Title: B3GALNT1 (Hexosyltransferase) in Macaca mulatta [F6UCJ0]

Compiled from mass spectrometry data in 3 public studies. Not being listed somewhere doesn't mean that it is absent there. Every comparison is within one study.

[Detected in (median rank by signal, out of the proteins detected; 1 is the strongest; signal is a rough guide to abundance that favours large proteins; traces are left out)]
  cerebrospinal fluid	no. 450 of 750 (1 study)
  seminal plasma	no. 710 of 1600 (1 study)
  pituitary gland	no. 3800 of 7200 (1 study)